# hsp3106 – Glutathione-independent glyoxalase DJ-1, Schizosaccharomyces pombe

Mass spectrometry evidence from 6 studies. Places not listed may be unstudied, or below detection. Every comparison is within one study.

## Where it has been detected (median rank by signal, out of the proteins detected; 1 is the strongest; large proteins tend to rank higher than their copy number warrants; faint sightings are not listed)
* cultured cells: no. 850 of 1800 (4 studies, 400 to 1200)

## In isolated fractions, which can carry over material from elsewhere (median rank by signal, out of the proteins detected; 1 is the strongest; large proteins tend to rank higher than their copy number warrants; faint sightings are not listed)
* cultured cells, culture medium: no. 600 of 2800 (1 study)

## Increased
* thiamine (3 h, slp1 repression) vs no thiamine (3 h) [fission yeast p41-nmt1:slp1 cells grown in EMM]: 1.6x (n=4)
* thiamine (4 h, slp1 repression) vs 0 h [fission yeast p41-nmt1:slp1 cells grown in EMM]: 1.9x (n=4)
* thiamine (5 h, slp1 repression) vs 0 h [fission yeast p41-nmt1:slp1 cells grown in EMM]: 2x (n=4)
* phosphate-free medium for 4 h vs before starvation [Schizosaccharomyces pombe whole-cell lysates]: 1.6x
* phosphate-free medium for 8 h vs before starvation [Schizosaccharomyces pombe whole-cell lysates]: 2.7x
* phosphate-free medium for 12 h vs before starvation [Schizosaccharomyces pombe whole-cell lysates]: 3.4x
* phosphate-free medium for 24 h vs before starvation [Schizosaccharomyces pombe whole-cell lysates]: 4.5x
* phosphate starvation for 12 h vs phosphate-replete medium [culture medium of Schizosaccharomyces pombe cells grown in defined synthetic medium for 12 h]: 2.5x (n=3)